pfp, Pyrophosphate--fructose 6-phosphate 1-phosphotransferase in Bacteroides thetaiotaomicron

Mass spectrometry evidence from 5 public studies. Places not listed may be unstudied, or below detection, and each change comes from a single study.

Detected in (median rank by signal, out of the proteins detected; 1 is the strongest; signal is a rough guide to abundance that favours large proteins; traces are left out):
* cultured cells (Bacteroides thetaiotaomicron with Agathobacter rectalis): #67 of 2000 (1 study)
* cultured cells: #86 of 1900 (4 studies, 45 to 150)

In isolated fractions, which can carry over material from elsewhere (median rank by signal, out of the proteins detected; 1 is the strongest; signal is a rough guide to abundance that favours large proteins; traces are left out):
* cultured cells, membranes: #420 of 3200 (1 study)

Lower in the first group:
* rokA (glucokinase) deletion vs wild type — whole cells of Bacteroides thetaiotaomicron VPI-5482 — 1.9-fold (n=5)
* rokA deletion in ppGpp0 background vs ppGpp0 alone — whole cells of Bacteroides thetaiotaomicron VPI-5482 — 1.6-fold (n=6)